## Mus musculus Ighv1-74 Immunoglobulin heavy variable V1-74 [P01750]

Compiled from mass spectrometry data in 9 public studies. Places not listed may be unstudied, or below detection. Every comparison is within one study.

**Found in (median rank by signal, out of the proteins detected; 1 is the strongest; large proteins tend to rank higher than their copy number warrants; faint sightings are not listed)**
* cerebrospinal fluid	no. 380 of 1900 (3 studies, 250 to 820)
* blood plasma	no. 290 of 1100 (3 studies, 260 to 400)
* bronchoalveolar lavage fluid	no. 210 of 320 (1 study)
* thoracic aorta	no. 3400 of 7900 (1 study)
* spleen	no. 5200 of 8300 (1 study)
* intestine	no. 5300 of 8000 (1 study)

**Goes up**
* blood plasma of C57BL/6 (Black) mice; 12 days after Trypanosoma brucei brucei infection vs before infection, in control Black mice: 2.8-fold (n=3)